DG 14:0_16:1

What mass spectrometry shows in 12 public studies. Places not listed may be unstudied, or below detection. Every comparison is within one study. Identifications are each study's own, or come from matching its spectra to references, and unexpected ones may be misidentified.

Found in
• liver (Mus musculus)  2 studies
• 17CM98 cells (Canis lupus familiaris)  1 study
• Abram cells (Canis lupus familiaris)  1 study
• Angus cells (Canis lupus familiaris)  1 study
• Bliley cells (Canis lupus familiaris)  1 study
• C2 cells (Canis lupus familiaris)  1 study
• CML6M cells (Canis lupus familiaris)  1 study
• CMT12 cells (Canis lupus familiaris)  1 study
• CMT27 cells (Canis lupus familiaris)  1 study
• CTAC cells (Canis lupus familiaris)  1 study
• Cindy-HSA cells (Canis lupus familiaris)  1 study
• D17 cells (Canis lupus familiaris)  1 study
• DH82 cells (Canis lupus familiaris)  1 study
• Gracie cells (Canis lupus familiaris)  1 study
• HMPOS cells (Canis lupus familiaris)  1 study
• Jones cells (Canis lupus familiaris)  1 study
• Kinsey cells (Canis lupus familiaris)  1 study
• McKinley cells (Canis lupus familiaris)  1 study
• Moresco cells (Canis lupus familiaris)  1 study
• Nike cells (Canis lupus familiaris)  1 study
• OS24 cells (Canis lupus familiaris)  1 study
• OSA8 cells (Canis lupus familiaris)  1 study
• PARKS cells (Canis lupus familiaris)  1 study
• SB cells (Canis lupus familiaris)  1 study
• STSA-1 cells (Canis lupus familiaris)  1 study
• Tyler1 cells (Canis lupus familiaris)  1 study
• Tyler2 cells (Canis lupus familiaris)  1 study
• Yamane cells (Canis lupus familiaris)  1 study
• head (Drosophila melanogaster)  1 study
• HEK293 cells (Homo sapiens)  1 study
• adipose stem cells (Homo sapiens)  1 study
• MCF-7 cells (Homo sapiens)  1 study
• T-47D cells (Homo sapiens)  1 study
• A549 cells (Homo sapiens)  1 study
• C2C12 cells (Mus musculus)  1 study
• adrenal gland (Mus musculus)  1 study
• ear skin (Mus musculus)  1 study
• kidney (Mus musculus)  1 study
• small intestine (Mus musculus)  1 study
• white adipose tissue (Mus musculus)  1 study
• bone marrow-derived macrophages (Mus musculus)  1 study
• entorhinal cortex (Mus musculus)  1 study
• primary visual cortex (Mus musculus)  1 study
• adipose tissue (Mus musculus)  1 study
• inguinal adipose tissue (Mus musculus)  1 study
• perigonadal adipose tissue (Mus musculus)  1 study

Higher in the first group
• TLR7 ligand (48 h) vs untreated — bone marrow-derived macrophages from male C57BL/6J mice — quantified only in TLR7 (n=4)
• TLR9 ligand (48 h) vs untreated — bone marrow-derived macrophages from male C57BL/6J mice — quantified only in TLR9 (n=4)
• TLR7 ligand (24 h) vs untreated — bone marrow-derived macrophages differentiated in culture from C57BL/6J mice — 1.9x (n=4)
• TLR9 ligand (24 h) vs untreated — bone marrow-derived macrophages differentiated in culture from C57BL/6J mice — 1.6x (n=4)
• TLR7 ligand (48 h) vs untreated — bone marrow-derived macrophages differentiated in culture from C57BL/6J mice — quantified only in TLR7 48 h (n=4)
• TLR9 ligand (48 h) vs untreated — bone marrow-derived macrophages differentiated in culture from C57BL/6J mice — quantified only in TLR9 48 h (n=4)
• TLR2 ligand (48 h) vs untreated — bone marrow-derived macrophages from C57BL/6J mice — 4x (n=4)
• TLR4 ligand (48 h) vs untreated — bone marrow-derived macrophages from C57BL/6J mice — 2.7x (n=4)
• TLR7 ligand (48 h) vs untreated — bone marrow-derived macrophages from C57BL/6J mice — 6.7x (n=4)
• TLR9 ligand (48 h) vs untreated — bone marrow-derived macrophages from C57BL/6J mice — 4.9x (n=4)
• TLR4 ligand (48 h) vs untreated, in MyD88 knockout — bone marrow-derived macrophages from C57BL/6J mice — 2.2x (n=4)
• TLR4 ligand vs untreated — bone marrow-derived macrophages from C57BL/6J mice, wild-type — 2.8x (n=4)
• TLR4 ligand plus interferon-gamma vs untreated — bone marrow-derived macrophages from C57BL/6J mice, wild-type — 1.6x (n=4)
• TLR4 ligand vs untreated, in IFNAR knockout cells — bone marrow-derived macrophages from C57BL/6J mice, IFNAR knockout — quantified only in TLR4 (n=4)

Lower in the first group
• NRF2 Neh4,5 mutant vs luciferase construct, both with doxycycline — human A549 lung cancer cells with doxycycline-inducible NRF2 shRNA and rescue construct — 1.7x (n=4)
• giredestrant (1 nM, 7 days) vs DMSO — human MCF-7 breast cancer cells — 1.6x (n=4)
• palbociclib (200 nM, 7 days) vs DMSO — human MCF-7 breast cancer cells — 1.7x (n=4)
• giredestrant plus palbociclib (7 days) vs DMSO — human MCF-7 breast cancer cells — 2.8x (n=4)
• giredestrant (1 nM, 7 days) vs DMSO — human T-47D breast cancer cells — 1.8x (n=4)
• palbociclib (200 nM, 7 days) vs DMSO — human T-47D breast cancer cells — 1.7x (n=4)
• giredestrant plus palbociclib (7 days) vs DMSO — human T-47D breast cancer cells — 2.6x (n=4)